**Equus caballus Isoform of A0A9L0SKE8, ATP synthase membrane subunit K, mitochondrial (ATP5MK)**

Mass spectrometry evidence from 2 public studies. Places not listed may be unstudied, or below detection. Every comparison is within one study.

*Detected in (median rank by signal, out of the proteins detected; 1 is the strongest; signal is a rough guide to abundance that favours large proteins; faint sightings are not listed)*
• left atrium: rank 440 of 2800 (2 studies, 250 to 630)
• left ventricle: rank 490 of 2700 (1 study)
• right atrium: rank 660 of 3000 (1 study)